BAX (Apoptosis regulator BAX), Canis lupus

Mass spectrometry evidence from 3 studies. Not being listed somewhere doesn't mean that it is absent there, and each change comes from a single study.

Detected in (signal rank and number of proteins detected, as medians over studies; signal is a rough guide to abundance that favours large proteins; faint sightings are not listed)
endothelial colony-forming cells	#840 of 7200 (1 study)
MDCK cells (Canis lupus familiaris with Influenza A virus)	#940 of 1300 (1 study)
mammary tumor	#1300 of 2000 (1 study)